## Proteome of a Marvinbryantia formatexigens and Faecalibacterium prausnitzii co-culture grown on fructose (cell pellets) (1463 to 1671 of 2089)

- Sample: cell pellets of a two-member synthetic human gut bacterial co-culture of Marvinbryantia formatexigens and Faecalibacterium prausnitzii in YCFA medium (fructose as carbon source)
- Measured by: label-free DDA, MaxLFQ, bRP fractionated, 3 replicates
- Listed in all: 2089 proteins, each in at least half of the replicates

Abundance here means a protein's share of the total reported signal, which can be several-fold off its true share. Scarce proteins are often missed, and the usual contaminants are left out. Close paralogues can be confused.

| rank | id | protein name | organism | share (ppm) | detected in |
| --- | --- | --- | --- | --- | --- |
| 1463 | EET61234.1 | HflK protein | Marvinbryantia formatexigens | 50 | 3/3 |
| 1464 | EET61819.1 | hypothetical protein BRYFOR_06011 | Marvinbryantia formatexigens | 50 | 2/3 |
| 1465 | WP_005932182.1 | Cys-tRNA(Pro) deacylase | Faecalibacterium prausnitzii | 50 | 3/3 |
| 1466 | EET60702.1 | BMC domain protein | Marvinbryantia formatexigens | 50 | 3/3 |
| 1467 | WP_099357272.1 | HAMP domain-containing histidine kinase | Faecalibacterium prausnitzii | 50 | 3/3 |
| 1468 | EET60186.1 | GTP-binding protein LepA | Marvinbryantia formatexigens | 50 | 3/3 |
| 1469 | EET59985.1 | beta-galactosidase trimerization domain protein | Marvinbryantia formatexigens | 50 | 3/3 |
| 1470 | EET60079.1 | glutamate racemase | Marvinbryantia formatexigens | 50 | 3/3 |
| 1471 | WP_099357247.1 | histidinol dehydrogenase | Faecalibacterium prausnitzii | 50 | 3/3 |
| 1472 | WP_005934926.1 | Nif3-like dinuclear metal center hexameric protein | Faecalibacterium prausnitzii | 50 | 3/3 |
| 1473 | WP_005933082.1 | ATP synthase F1 subunit gamma | Faecalibacterium prausnitzii | 50 | 2/3 |
| 1474 | EET58459.1 | ATP phosphoribosyltransferase, regulatory subunit | Marvinbryantia formatexigens | 50 | 3/3 |
| 1475 | EET60271.1 | putative phage tail component domain protein | Marvinbryantia formatexigens | 50 | 3/3 |
| 1476 | EET58300.1 | anaerobic ribonucleoside-triphosphate reductase | Marvinbryantia formatexigens | 50 | 3/3 |
| 1477 | EET61383.1 | NAD dependent epimerase/dehydratase family protein | Marvinbryantia formatexigens | 49 | 2/3 |
| 1478 | WP_097771968.1 | NAD(+)/NADH kinase | Faecalibacterium prausnitzii | 49 | 3/3 |
| 1479 | EET60608.1 | hypothetical protein BRYFOR_07426 | Marvinbryantia formatexigens | 49 | 3/3 |
| 1480 | EET61939.1 | metallo-beta-lactamase domain protein | Marvinbryantia formatexigens | 49 | 2/3 |
| 1481 | EET60708.1 | putative ATP:cob(I)alamin adenosyltransferase | Marvinbryantia formatexigens | 49 | 3/3 |
| 1482 | WP_005933432.1 | bifunctional (p)ppGpp synthetase/guanosine-3',5'-bis(diphosphate) 3'-pyrophosphohydrolase | Faecalibacterium prausnitzii | 49 | 3/3 |
| 1483 | WP_005932868.1 | ABC-F family ATP-binding cassette domain-containing protein | Faecalibacterium prausnitzii | 49 | 3/3 |
| 1484 | EET60979.1 | DNA ligase (NAD+) | Marvinbryantia formatexigens | 49 | 3/3 |
| 1485 | WP_035394038.1 | Stp1/IreP family PP2C-type Ser/Thr phosphatase | Faecalibacterium prausnitzii | 48 | 3/3 |
| 1486 | WP_097770458.1 | Cof-type HAD-IIB family hydrolase | Faecalibacterium prausnitzii | 48 | 3/3 |
| 1487 | EET62087.1 | radical SAM protein, TatD family-associated | Marvinbryantia formatexigens | 48 | 3/3 |
| 1488 | EET62152.1 | alpha amylase, catalytic domain protein | Marvinbryantia formatexigens | 48 | 3/3 |
| 1489 | WP_005935137.1 | glycosyltransferase | Faecalibacterium prausnitzii | 48 | 3/3 |
| 1490 | WP_005934516.1 | C39 family peptidase | Faecalibacterium prausnitzii | 48 | 2/3 |
| 1491 | EET62860.1 | pyrroline-5-carboxylate reductase | Marvinbryantia formatexigens | 47 | 3/3 |
| 1492 | WP_099357327.1 | endolytic transglycosylase MltG | Faecalibacterium prausnitzii | 47 | 3/3 |
| 1493 | WP_035394927.1 | ATP-binding domain-containing protein | Faecalibacterium prausnitzii | 47 | 3/3 |
| 1494 | WP_005935549.1 | RNA methyltransferase | Faecalibacterium prausnitzii | 47 | 3/3 |
| 1495 | WP_005929166.1 | tRNA uridine-5-carboxymethylaminomethyl(34) synthesis enzyme MnmG | Faecalibacterium prausnitzii | 47 | 3/3 |
| 1496 | EET58175.1 | flavin reductase | Marvinbryantia formatexigens | 47 | 3/3 |
| 1497 | WP_035394343.1 | 23S rRNA (uracil(1939)-C(5))-methyltransferase RlmD | Faecalibacterium prausnitzii | 47 | 3/3 |
| 1498 | WP_005934956.1 | acyl--CoA ligase | Faecalibacterium prausnitzii | 47 | 3/3 |
| 1499 | WP_005922666.1 | ThiF family adenylyltransferase | Faecalibacterium prausnitzii | 47 | 3/3 |
| 1500 | EET62802.1 | oxidoreductase, aldo/keto reductase family protein | Marvinbryantia formatexigens | 47 | 3/3 |
| 1501 | WP_163397094.1 | ABC transporter ATP-binding protein | Faecalibacterium prausnitzii | 47 | 3/3 |
| 1502 | EET59181.1 | glyoxalase family protein | Marvinbryantia formatexigens | 47 | 2/3 |
| 1503 | CS5D02G239800.1 |  |  | 47 | 2/3 |
| 1504 | WP_099357252.1 | exonuclease domain-containing protein | Faecalibacterium prausnitzii | 47 | 3/3 |
| 1505 | WP_099357312.1 | molybdopterin molybdotransferase MoeA | Faecalibacterium prausnitzii | 47 | 3/3 |
| 1506 | EET62689.1 | 4-phosphoerythronate dehydrogenase | Marvinbryantia formatexigens | 47 | 2/3 |
| 1507 | EET62583.1 | acetyltransferase, GNAT family | Marvinbryantia formatexigens | 47 | 2/3 |
| 1508 | EET58575.1 | tetratricopeptide repeat protein | Marvinbryantia formatexigens | 46 | 3/3 |
| 1509 | WP_005929847.1 | BREX-1 system adenine-specific DNA-methyltransferase PglX | Faecalibacterium prausnitzii | 46 | 3/3 |
| 1510 | EET61586.1 | aluminum resistance protein | Marvinbryantia formatexigens | 46 | 2/3 |
| 1511 | EET62642.1 | ABC transporter, permease protein | Marvinbryantia formatexigens | 46 | 3/3 |
| 1512 | WP_005930185.1 | pyridoxal phosphate-dependent aminotransferase | Faecalibacterium prausnitzii | 46 | 3/3 |
| 1513 | WP_035393308.1 | tRNA threonylcarbamoyladenosine dehydratase | Faecalibacterium prausnitzii | 46 | 3/3 |
| 1514 | EET59498.1 | universal bacterial protein YeaZ | Marvinbryantia formatexigens | 45 | 3/3 |
| 1515 | EET61456.1 | kinase, PfkB family | Marvinbryantia formatexigens | 45 | 3/3 |
| 1516 | WP_035394114.1 | QueT transporter family protein | Faecalibacterium prausnitzii | 45 | 2/3 |
| 1517 | WP_005929682.1 | hypothetical protein | Faecalibacterium prausnitzii | 45 | 2/3 |
| 1518 | EET58561.1 | polyphosphate kinase 1 | Marvinbryantia formatexigens | 45 | 3/3 |
| 1519 | WP_005929481.1 | glycerophosphodiester phosphodiesterase | Faecalibacterium prausnitzii | 45 | 3/3 |
| 1520 | WP_005933443.1 | coproporphyrinogen dehydrogenase HemZ | Faecalibacterium prausnitzii | 45 | 3/3 |
| 1521 | EET62361.1 | hypothetical protein BRYFOR_05394 | Marvinbryantia formatexigens | 45 | 3/3 |
| 1522 | EET58603.1 | glycosyl hydrolase family 2, sugar binding domain protein | Marvinbryantia formatexigens | 45 | 3/3 |
| 1523 | EET61535.1 | Obg family GTPase CgtA, partial | Marvinbryantia formatexigens | 45 | 3/3 |
| 1524 | EET62026.1 | DNA polymerase III, delta' subunit | Marvinbryantia formatexigens | 45 | 2/3 |
| 1525 | WP_005933837.1 | homoserine kinase | Faecalibacterium prausnitzii | 45 | 3/3 |
| 1526 | WP_035393431.1 | glycosyltransferase | Faecalibacterium prausnitzii | 45 | 3/3 |
| 1527 | WP_005936481.1 | sporulation protein SpoIID | Faecalibacterium prausnitzii | 44 | 3/3 |
| 1528 | EET59786.1 | ABC transporter, ATP-binding protein | Marvinbryantia formatexigens | 44 | 3/3 |
| 1529 | EET58112.1 | hypothetical protein BRYFOR_09930 | Marvinbryantia formatexigens | 44 | 3/3 |
| 1530 | WP_035393394.1 | aminoacyl-tRNA hydrolase | Faecalibacterium prausnitzii | 44 | 3/3 |
| 1531 | WP_005933106.1 | transcription repressor NadR | Faecalibacterium prausnitzii | 44 | 3/3 |
| 1532 | EET58550.1 | aspartate carbamoyltransferase | Marvinbryantia formatexigens | 44 | 2/3 |
| 1533 | EET58263.1 | chaperonin HslO | Marvinbryantia formatexigens | 44 | 2/3 |
| 1534 | WP_005932725.1 | glutamate-5-semialdehyde dehydrogenase | Faecalibacterium prausnitzii | 44 | 3/3 |
| 1535 | EET60533.1 | hypothetical protein BRYFOR_07350 | Marvinbryantia formatexigens | 44 | 3/3 |
| 1536 | EET58760.1 | EDD domain protein, DegV family | Marvinbryantia formatexigens | 44 | 3/3 |
| 1537 | EET59409.1 | ABC transporter, ATP-binding protein | Marvinbryantia formatexigens | 44 | 3/3 |
| 1538 | CS3D02G052100.1.cds1 |  |  | 44 | 3/3 |
| 1539 | WP_005922680.1 | hypothetical protein | Faecalibacterium prausnitzii | 43 | 3/3 |
| 1540 | EET59898.1 | ATPase family associated with various cellular activities (AAA) | Marvinbryantia formatexigens | 43 | 3/3 |
| 1541 | WP_005934582.1 | alpha/beta fold hydrolase | Faecalibacterium prausnitzii | 43 | 3/3 |
| 1542 | EET62512.1 | six-Cys-in-45 modification radical SAM protein | Marvinbryantia formatexigens | 43 | 3/3 |
| 1543 | EET58648.1 | ABC transporter, ATP-binding protein | Marvinbryantia formatexigens | 43 | 2/3 |
| 1544 | WP_005928946.1 | DEAD/DEAH box helicase family protein | Faecalibacterium prausnitzii | 43 | 2/3 |
| 1545 | WP_005934514.1 | nucleoside hydrolase | Faecalibacterium prausnitzii | 43 | 3/3 |
| 1546 | WP_035393761.1 | ribonuclease HI | Faecalibacterium prausnitzii | 43 | 3/3 |
| 1547 | ALDOA | Fructose-bisphosphate aldolase A | Oryctolagus cuniculus | 43 | 2/3 |
| 1548 | WP_005932819.1 | spermidine/putrescine ABC transporter substrate-binding protein | Faecalibacterium prausnitzii | 43 | 3/3 |
| 1549 | EET59495.1 | ribonuclease Z | Marvinbryantia formatexigens | 43 | 3/3 |
| 1550 | EET62741.1 | putative sgc region protein SgcQ | Marvinbryantia formatexigens | 42 | 3/3 |
| 1551 | EET60047.1 | protein phosphatase 2C | Marvinbryantia formatexigens | 42 | 3/3 |
| 1552 | EET62732.1 | oxidoreductase, aldo/keto reductase family protein | Marvinbryantia formatexigens | 42 | 3/3 |
| 1553 | WP_005928458.1 | hypothetical protein | Faecalibacterium prausnitzii | 42 | 3/3 |
| 1554 | WP_005931740.1 | Fic family protein | Faecalibacterium prausnitzii | 42 | 3/3 |
| 1555 | WP_005932934.1 | hypothetical protein | Faecalibacterium prausnitzii | 42 | 2/3 |
| 1556 | EET59196.1 | hypothetical protein BRYFOR_08910 | Marvinbryantia formatexigens | 42 | 3/3 |
| 1557 | EET58602.1 | glycosyl hydrolase family 2, sugar binding domain protein | Marvinbryantia formatexigens | 42 | 3/3 |
| 1558 | EET60547.1 | hypothetical protein BRYFOR_07364 | Marvinbryantia formatexigens | 42 | 3/3 |
| 1559 | WP_005932167.1 | SPFH domain-containing protein | Faecalibacterium prausnitzii | 42 | 3/3 |
| 1560 | EET59197.1 | TIGR00299 family protein | Marvinbryantia formatexigens | 42 | 2/3 |
| 1561 | EET58160.1 | cytidylate kinase | Marvinbryantia formatexigens | 42 | 3/3 |
| 1562 | WP_005930230.1 | serine hydrolase | Faecalibacterium prausnitzii | 42 | 3/3 |
| 1563 | WP_005934595.1 | restriction endonuclease EcoRI | Faecalibacterium prausnitzii | 42 | 3/3 |
| 1564 | EET62141.1 | LPXTG-motif cell wall anchor domain protein | Marvinbryantia formatexigens | 42 | 3/3 |
| 1565 | WP_005931111.1 | glycosyltransferase family 2 protein | Faecalibacterium prausnitzii | 42 | 2/3 |
| 1566 | EET60706.1 | ethanolamine utilization protein EutJ family protein | Marvinbryantia formatexigens | 42 | 2/3 |
| 1567 | WP_005933144.1 | ABC transporter ATP-binding protein | Faecalibacterium prausnitzii | 42 | 3/3 |
| 1568 | WP_005933430.1 | single-stranded-DNA-specific exonuclease RecJ | Faecalibacterium prausnitzii | 42 | 3/3 |
| 1569 | WP_005936130.1 | AAA family ATPase | Faecalibacterium prausnitzii | 42 | 2/3 |
| 1570 | EET62715.1 | putative cob(I)yrinic acid a,c-diamide adenosyltransferase | Marvinbryantia formatexigens | 42 | 3/3 |
| 1571 | WP_035394059.1 | selenide, water dikinase SelD | Faecalibacterium prausnitzii | 41 | 3/3 |
| 1572 | WP_005934866.1 | Holliday junction branch migration DNA helicase RuvB | Faecalibacterium prausnitzii | 41 | 3/3 |
| 1573 | EET60479.1 | DegT/DnrJ/EryC1/StrS aminotransferase family protein | Marvinbryantia formatexigens | 41 | 3/3 |
| 1574 | WP_005928941.1 | toll/interleukin-1 receptor domain-containing protein | Faecalibacterium prausnitzii | 41 | 3/3 |
| 1575 | WP_005935135.1 | ABC transporter ATP-binding protein | Faecalibacterium prausnitzii | 41 | 3/3 |
| 1576 | EET62930.1 | glycosyl hydrolase, family 43 | Marvinbryantia formatexigens | 41 | 3/3 |
| 1577 | EET62767.1 | transcriptional regulator, effector binding domain protein | Marvinbryantia formatexigens | 41 | 3/3 |
| 1578 | WP_035394420.1 | DUF2961 domain-containing protein | Faecalibacterium prausnitzii | 41 | 2/3 |
| 1579 | WP_005934694.1 | hypothetical protein | Faecalibacterium prausnitzii | 41 | 2/3 |
| 1580 | EET62160.1 | DHHA2 domain protein | Marvinbryantia formatexigens | 41 | 3/3 |
| 1581 | EET60059.1 | protein MraZ | Marvinbryantia formatexigens | 41 | 2/3 |
| 1582 | EET62125.1 | ABC transporter, solute-binding protein | Marvinbryantia formatexigens | 41 | 3/3 |
| 1583 | WP_005935240.1 | ABC transporter permease | Faecalibacterium prausnitzii | 40 | 2/3 |
| 1584 | EET61217.1 | glycosyltransferase 36 associated family protein | Marvinbryantia formatexigens | 40 | 2/3 |
| 1585 | WP_005931157.1 | ArsC family transcriptional regulator | Faecalibacterium prausnitzii | 40 | 2/3 |
| 1586 | EET61537.1 | nicotinate-nucleotide adenylyltransferase | Marvinbryantia formatexigens | 40 | 3/3 |
| 1587 | WP_005934713.1 | putative ABC transporter permease | Faecalibacterium prausnitzii | 40 | 2/3 |
| 1588 | EET58212.1 | ribosome-binding factor A | Marvinbryantia formatexigens | 40 | 3/3 |
| 1589 | WP_005935331.1 | hypothetical protein | Faecalibacterium prausnitzii | 40 | 2/3 |
| 1590 | WP_005932727.1 | glutamate 5-kinase | Faecalibacterium prausnitzii | 40 | 3/3 |
| 1591 | EET60717.1 | ethanolamine utilization protein, EutP | Marvinbryantia formatexigens | 40 | 2/3 |
| 1592 | WP_005929329.1 | glycosyltransferase family 2 protein | Faecalibacterium prausnitzii | 40 | 2/3 |
| 1593 | WP_005932271.1 | D-2-hydroxyacid dehydrogenase | Faecalibacterium prausnitzii | 40 | 3/3 |
| 1594 | WP_005935125.1 | hypothetical protein | Faecalibacterium prausnitzii | 39 | 3/3 |
| 1595 | WP_035394230.1 | TetR family transcriptional regulator | Faecalibacterium prausnitzii | 39 | 2/3 |
| 1596 | WP_035393996.1 | 16S rRNA (adenine(1518)-N(6)/adenine(1519)-N(6))-dimethyltransferase RsmA | Faecalibacterium prausnitzii | 39 | 3/3 |
| 1597 | EET61528.1 | HDIG domain protein | Marvinbryantia formatexigens | 39 | 3/3 |
| 1598 | WP_005935569.1 | Holliday junction resolvase RuvX | Faecalibacterium prausnitzii | 39 | 3/3 |
| 1599 | EET62928.1 | Alpha-L-arabinofuranosidase domain protein | Marvinbryantia formatexigens | 39 | 3/3 |
| 1600 | WP_005934383.1 | DNA mismatch repair endonuclease MutL | Faecalibacterium prausnitzii | 39 | 3/3 |
| 1601 | WP_005932967.1 | carboxynorspermidine decarboxylase | Faecalibacterium prausnitzii | 39 | 3/3 |
| 1602 | EET59850.1 | glutamine synthetase, type I | Marvinbryantia formatexigens | 39 | 3/3 |
| 1603 | CS1B02G249000.1 |  |  | 39 | 3/3 |
| 1604 | WP_005932782.1 | dephospho-CoA kinase | Faecalibacterium prausnitzii | 39 | 3/3 |
| 1605 | WP_005933111.1 | DNA topoisomerase | Faecalibacterium prausnitzii | 39 | 3/3 |
| 1606 | WP_099357202.1 | hydratase | Faecalibacterium prausnitzii | 39 | 3/3 |
| 1607 | WP_005931800.1 | tRNA (guanosine(37)-N1)-methyltransferase TrmD | Faecalibacterium prausnitzii | 39 | 2/3 |
| 1608 | WP_099357218.1 | M23 family metallopeptidase | Faecalibacterium prausnitzii | 39 | 3/3 |
| 1609 | WP_035393210.1 | acetylglutamate kinase | Faecalibacterium prausnitzii | 38 | 3/3 |
| 1610 | EET59926.1 | ThiF family protein | Marvinbryantia formatexigens | 38 | 3/3 |
| 1611 | EET61056.1 | methylglyoxal synthase | Marvinbryantia formatexigens | 38 | 2/3 |
| 1612 | WP_035394251.1 | cysteine desulfurase, partial | Faecalibacterium prausnitzii | 38 | 3/3 |
| 1613 | WP_005933185.1 | gamma-glutamyl-gamma-aminobutyrate hydrolase family protein | Faecalibacterium prausnitzii | 38 | 3/3 |
| 1614 | EET58503.1 | polyprenyl synthetase | Marvinbryantia formatexigens | 38 | 2/3 |
| 1615 | WP_035395016.1 | fructose-bisphosphatase class III | Faecalibacterium prausnitzii | 38 | 3/3 |
| 1616 | EET59160.1 | UDP-N-acetylmuramoyl-tripeptide--D-alanyl-D-alanine ligase | Marvinbryantia formatexigens | 38 | 3/3 |
| 1617 | EET58643.1 | 4Fe-4S binding domain protein | Marvinbryantia formatexigens | 38 | 2/3 |
| 1618 | EET59203.1 | ATP-dependent chaperone protein ClpB | Marvinbryantia formatexigens | 38 | 3/3 |
| 1619 | CS1D02G182600.1 |  |  | 38 | 2/3 |
| 1620 | WP_005932871.1 | endopeptidase La | Faecalibacterium prausnitzii | 38 | 3/3 |
| 1621 | WP_035394907.1 | ACT domain-containing protein | Faecalibacterium prausnitzii | 38 | 2/3 |
| 1622 | WP_005931087.1 | NAD-dependent epimerase/dehydratase family protein | Faecalibacterium prausnitzii | 38 | 3/3 |
| 1623 | WP_005935600.1 | 4-(cytidine 5'-diphospho)-2-C-methyl-D-erythritol kinase | Faecalibacterium prausnitzii | 38 | 3/3 |
| 1624 | EET60416.1 | hypothetical protein BRYFOR_07612 | Marvinbryantia formatexigens | 38 | 3/3 |
| 1625 | WP_005931907.1 | molybdopterin-guanine dinucleotide biosynthesis protein B | Faecalibacterium prausnitzii | 38 | 3/3 |
| 1626 | WP_005929212.1 | leucine-rich repeat domain-containing protein | Faecalibacterium prausnitzii | 37 | 3/3 |
| 1627 | EET59532.1 | anaerobic ribonucleoside-triphosphate reductase | Marvinbryantia formatexigens | 37 | 3/3 |
| 1628 | WP_005931596.1 | recombination protein RecR | Faecalibacterium prausnitzii | 37 | 3/3 |
| 1629 | EET58767.1 | PHP domain protein | Marvinbryantia formatexigens | 37 | 3/3 |
| 1630 | EET62343.1 | putative precorrin-8X methylmutase | Marvinbryantia formatexigens | 37 | 2/3 |
| 1631 | EET58210.1 | tRNA pseudouridine synthase B | Marvinbryantia formatexigens | 37 | 2/3 |
| 1632 | WP_005929319.1 | ABC transporter ATP-binding protein | Faecalibacterium prausnitzii | 37 | 3/3 |
| 1633 | EET58408.1 | hypothetical protein BRYFOR_09637 | Marvinbryantia formatexigens | 37 | 3/3 |
| 1634 | WP_005935071.1 | Bro-N domain-containing protein | Faecalibacterium prausnitzii | 37 | 2/3 |
| 1635 | EET59681.1 | glycosyl hydrolase family 38 N-terminal domain protein | Marvinbryantia formatexigens | 37 | 2/3 |
| 1636 | EET58522.1 | dinuclear metal center protein, YbgI family | Marvinbryantia formatexigens | 37 | 2/3 |
| 1637 | WP_005932827.1 | tRNA 2-thiocytidine(32) synthetase TtcA | Faecalibacterium prausnitzii | 37 | 3/3 |
| 1638 | EET61017.1 | 1,4-alpha-glucan branching enzyme | Marvinbryantia formatexigens | 37 | 3/3 |
| 1639 | EET58890.1 | CobQ/CobB/MinD/ParA nucleotide binding domain protein | Marvinbryantia formatexigens | 37 | 3/3 |
| 1640 | EET62639.1 | hypothetical protein BRYFOR_05674 | Marvinbryantia formatexigens | 37 | 2/3 |
| 1641 | WP_005936477.1 | HlyC/CorC family transporter | Faecalibacterium prausnitzii | 37 | 2/3 |
| 1642 | WP_035394800.1 | BMP family ABC transporter substrate-binding protein | Faecalibacterium prausnitzii | 37 | 3/3 |
| 1643 | WP_005929062.1 | D-alanyl-D-alanine carboxypeptidase | Faecalibacterium prausnitzii | 36 | 2/3 |
| 1644 | EET60048.1 | kinase domain protein | Marvinbryantia formatexigens | 36 | 3/3 |
| 1645 | EET60703.1 | Respiratory-chain NADH dehydrogenase 51 Kd subunit | Marvinbryantia formatexigens | 36 | 3/3 |
| 1646 | WP_035393799.1 | ATP-binding protein | Faecalibacterium prausnitzii | 36 | 3/3 |
| 1647 | EET62909.1 | efflux ABC transporter, permease protein | Marvinbryantia formatexigens | 36 | 3/3 |
| 1648 | CS7D02G031800.1.cds1 |  |  | 36 | 2/3 |
| 1649 | EET58817.1 | cell envelope-like function transcriptional attenuator common domain protein | Marvinbryantia formatexigens | 36 | 2/3 |
| 1650 | EET59009.1 | UvrD/REP helicase, partial | Marvinbryantia formatexigens | 36 | 2/3 |
| 1651 | EET61620.1 | CoA binding domain protein | Marvinbryantia formatexigens | 36 | 2/3 |
| 1652 | WP_005936589.1 | hypothetical protein | Faecalibacterium prausnitzii | 36 | 3/3 |
| 1653 | EET60040.1 | UDP-N-acetylmuramoyl-L-alanyl-D-glutamate--2,6-diaminopimelate ligase | Marvinbryantia formatexigens | 36 | 3/3 |
| 1654 | WP_005934311.1 | DNA polymerase III subunit alpha | Faecalibacterium prausnitzii | 36 | 2/3 |
| 1655 | WP_005934336.1 | protein translocase subunit SecF | Faecalibacterium prausnitzii | 36 | 2/3 |
| 1656 | WP_005931758.1 | type III pantothenate kinase | Faecalibacterium prausnitzii | 36 | 2/3 |
| 1657 | EET61031.1 | cell wall-binding repeat protein | Marvinbryantia formatexigens | 36 | 3/3 |
| 1658 | EET59749.1 | phosphoglycerate mutase family protein | Marvinbryantia formatexigens | 35 | 2/3 |
| 1659 | EET58627.1 | translation initiation factor IF-2, partial | Marvinbryantia formatexigens | 35 | 2/3 |
| 1660 | WP_035393323.1 | 23S rRNA (uracil(1939)-C(5))-methyltransferase RlmD | Faecalibacterium prausnitzii | 35 | 3/3 |
| 1661 | EET62822.1 | oligoendopeptidase F | Marvinbryantia formatexigens | 35 | 3/3 |
| 1662 | WP_035394385.1 | ACT domain-containing protein | Faecalibacterium prausnitzii | 35 | 2/3 |
| 1663 | CS1A02G066100.1 |  |  | 35 | 3/3 |
| 1664 | WP_005930473.1 | response regulator | Faecalibacterium prausnitzii | 35 | 2/3 |
| 1665 | EET60226.1 | phosphopantothenoylcysteine decarboxylase/phosphopantothenate--cysteine ligase | Marvinbryantia formatexigens | 35 | 3/3 |
| 1666 | EET61447.1 | ABC transporter, permease protein | Marvinbryantia formatexigens | 35 | 2/3 |
| 1667 | WP_005933102.1 | 1,4-alpha-glucan branching protein GlgB | Faecalibacterium prausnitzii | 35 | 3/3 |
| 1668 | WP_005934245.1 | Gfo/Idh/MocA family oxidoreductase | Faecalibacterium prausnitzii | 35 | 3/3 |
| 1669 | EET61379.1 | hypothetical protein BRYFOR_06554 | Marvinbryantia formatexigens | 35 | 2/3 |
| 1670 | WP_005928448.1 | hypothetical protein | Faecalibacterium prausnitzii | 35 | 3/3 |
| 1671 | WP_005933436.1 | D-tyrosyl-tRNA(Tyr) deacylase | Faecalibacterium prausnitzii | 35 | 3/3 |